**TG 20:1_18:1_22:6**

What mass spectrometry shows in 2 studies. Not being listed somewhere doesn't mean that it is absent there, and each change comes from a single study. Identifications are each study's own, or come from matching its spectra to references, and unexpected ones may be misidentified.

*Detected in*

- skeletal muscle (Danio rerio) [1 study]
- liver (Mus musculus) [1 study]

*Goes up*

- hepatocyte-specific Fitm2 knockout vs floxed control, in liver of chow-fed mice: 2.4-fold (n=5)